MAP1B (Microtubule associated protein 1B) in Gallus gallus

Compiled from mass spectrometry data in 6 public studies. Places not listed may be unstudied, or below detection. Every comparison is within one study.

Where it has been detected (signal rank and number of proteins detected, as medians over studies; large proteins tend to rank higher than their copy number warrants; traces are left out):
  embryonic fibroblasts — #240 of 2300 (1 study)
  midbrain — #720 of 5800 (1 study)
  bursa of Fabricius (Gallus gallus with Reticuloendotheliosis virus) — #3000 of 5600 (1 study)
  chondrogenic micromass culture — #3200 of 5900 (1 study)

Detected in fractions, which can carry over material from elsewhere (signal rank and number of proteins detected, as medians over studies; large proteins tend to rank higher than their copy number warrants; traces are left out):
  pectoralis major muscle, sarcoplasmic reticulum — #390 of 1700 (1 study)

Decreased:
  day 15 vs day 1 of chondrogenic culture — chondrogenic micromass cultures from chicken embryonic limb bud chondroprogenitor cells — 4.8-fold (n=3)
  day 6 vs day 1 of chondrogenic culture — chondrogenic micromass cultures from chicken embryonic limb bud chondroprogenitor cells — 2.8-fold (n=3)

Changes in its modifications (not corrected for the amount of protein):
  S1052 phosphorylation (E1C1Q2): diapause (cold storage at 16 °C for about a week) vs fresh — chicken embryos (blastoderm) — 1.4-fold lower (n=3)
  S1260 phosphorylation (E1C1Q2): cold storage at 16 °C for 1 day vs fresh — chicken embryos (blastoderm) — 1.3-fold lower (n=3)
  S1260 phosphorylation (E1C1Q2): diapause (cold storage at 16 °C for about a week) vs fresh — chicken embryos (blastoderm) — 1.5-fold lower (n=3)
  S1260 phosphorylation (E1C1Q2): 4 h incubation at 37.8 °C vs diapause — chicken embryos (blastoderm) — 1.5-fold higher (n=3)
  S1350 phosphorylation (E1C1Q2): diapause (cold storage at 16 °C for about a week) vs fresh — chicken embryos (blastoderm) — 1.4-fold lower (n=3)
  S1350+T1355 phosphorylation (E1C1Q2): 4 h incubation at 37.8 °C vs diapause — chicken embryos (blastoderm) — 1.3-fold lower (n=3)
  S1471 phosphorylation (E1C1Q2): cold storage at 16 °C for 1 day vs fresh — chicken embryos (blastoderm) — 1.5-fold lower (n=3)
  S1471 phosphorylation (E1C1Q2): diapause (cold storage at 16 °C for about a week) vs fresh — chicken embryos (blastoderm) — 2.2-fold lower (n=3)
  S1471 phosphorylation (E1C1Q2): 4 h incubation at 37.8 °C vs diapause — chicken embryos (blastoderm) — 1.4-fold higher (n=3)
  S1482+S1487 phosphorylation (E1C1Q2): cold storage at 16 °C for 1 day vs fresh — chicken embryos (blastoderm) — 1.5-fold lower (n=3)
  S1482+S1487 phosphorylation (E1C1Q2): diapause (cold storage at 16 °C for about a week) vs fresh — chicken embryos (blastoderm) — 2.5-fold lower (n=3)
  S1482+S1487 phosphorylation (E1C1Q2): 4 h incubation at 37.8 °C vs diapause — chicken embryos (blastoderm) — 1.5-fold higher (n=3)
  S1482+S1487+S1490 phosphorylation (E1C1Q2): cold storage at 16 °C for 1 day vs fresh — chicken embryos (blastoderm) — 3-fold lower (n=3)
  S1482+S1487+S1490 phosphorylation (E1C1Q2): diapause (cold storage at 16 °C for about a week) vs fresh — chicken embryos (blastoderm) — 3.7-fold lower (n=3)
  S1482+S1487+S1490 phosphorylation (E1C1Q2): 4 h incubation at 37.8 °C vs diapause — chicken embryos (blastoderm) — 1.5-fold higher (n=3)
  S1487 phosphorylation (E1C1Q2): diapause (cold storage at 16 °C for about a week) vs fresh — chicken embryos (blastoderm) — 1.3-fold lower (n=3)
  S1758+S1773 phosphorylation (E1C1Q2): cold storage at 16 °C for 1 day vs fresh — chicken embryos (blastoderm) — 1.4-fold higher (n=3)
  S1823 phosphorylation (E1C1Q2): cold storage at 16 °C for 1 day vs fresh — chicken embryos (blastoderm) — 1.3-fold higher (n=3)
  S1823 phosphorylation (E1C1Q2): diapause (cold storage at 16 °C for about a week) vs fresh — chicken embryos (blastoderm) — 1.5-fold higher (n=3)
  S1823 phosphorylation (E1C1Q2): 4 h incubation at 37.8 °C vs diapause — chicken embryos (blastoderm) — 1.4-fold lower (n=3)
  S1823+S1830 phosphorylation (E1C1Q2): 4 h incubation at 37.8 °C vs diapause — chicken embryos (blastoderm) — 1.4-fold lower (n=3)
  S1857 phosphorylation (E1C1Q2): diapause (cold storage at 16 °C for about a week) vs fresh — chicken embryos (blastoderm) — 2.1-fold lower (n=3)
  S1857 phosphorylation (E1C1Q2): 4 h incubation at 37.8 °C vs diapause — chicken embryos (blastoderm) — 1.5-fold higher (n=3)
  S1881 phosphorylation (E1C1Q2): diapause (cold storage at 16 °C for about a week) vs fresh — chicken embryos (blastoderm) — 1.4-fold lower (n=3)
  S1891 phosphorylation (E1C1Q2): cold storage at 16 °C for 1 day vs fresh — chicken embryos (blastoderm) — 1.3-fold lower (n=3)
  S1891 phosphorylation (E1C1Q2): diapause (cold storage at 16 °C for about a week) vs fresh — chicken embryos (blastoderm) — 1.4-fold lower (n=3)
  S1908 phosphorylation (E1C1Q2): cold storage at 16 °C for 1 day vs fresh — chicken embryos (blastoderm) — 1.3-fold lower (n=3)
  S1908 phosphorylation (E1C1Q2): diapause (cold storage at 16 °C for about a week) vs fresh — chicken embryos (blastoderm) — 2.1-fold lower (n=3)
  S1908 phosphorylation (E1C1Q2): 4 h incubation at 37.8 °C vs diapause — chicken embryos (blastoderm) — 1.4-fold higher (n=3)
  S1925 phosphorylation (E1C1Q2): diapause (cold storage at 16 °C for about a week) vs fresh — chicken embryos (blastoderm) — 1.6-fold lower (n=3)
  S1942 phosphorylation (E1C1Q2): diapause (cold storage at 16 °C for about a week) vs fresh — chicken embryos (blastoderm) — 1.4-fold lower (n=3)
  S1993 phosphorylation (E1C1Q2): diapause (cold storage at 16 °C for about a week) vs fresh — chicken embryos (blastoderm) — 1.5-fold lower (n=3)
  S2182+S2184 phosphorylation (E1C1Q2): cold storage at 16 °C for 1 day vs fresh — chicken embryos (blastoderm) — 1.3-fold lower (n=3)
  S2182+S2184 phosphorylation (E1C1Q2): diapause (cold storage at 16 °C for about a week) vs fresh — chicken embryos (blastoderm) — 1.4-fold lower (n=3)
  S596 phosphorylation (E1C1Q2): cold storage at 16 °C for 1 day vs fresh — chicken embryos (blastoderm) — 2-fold lower (n=3)
  S596 phosphorylation (E1C1Q2): diapause (cold storage at 16 °C for about a week) vs fresh — chicken embryos (blastoderm) — 2.1-fold lower (n=3)
  S899+S902+S903 phosphorylation (E1C1Q2): diapause (cold storage at 16 °C for about a week) vs fresh — chicken embryos (blastoderm) — 1.5-fold lower (n=3)
  S899+S902+S903 phosphorylation (E1C1Q2): 4 h incubation at 37.8 °C vs diapause — chicken embryos (blastoderm) — 1.5-fold higher (n=3)
  T1355 phosphorylation (E1C1Q2): cold storage at 16 °C for 1 day vs fresh — chicken embryos (blastoderm) — 1.4-fold higher (n=3)
  T1355 phosphorylation (E1C1Q2): 4 h incubation at 37.8 °C vs diapause — chicken embryos (blastoderm) — 1.4-fold lower (n=3)
  T1837 phosphorylation (E1C1Q2): diapause (cold storage at 16 °C for about a week) vs fresh — chicken embryos (blastoderm) — 1.5-fold lower (n=3)
  T1889 phosphorylation (E1C1Q2): diapause (cold storage at 16 °C for about a week) vs fresh — chicken embryos (blastoderm) — 1.5-fold lower (n=3)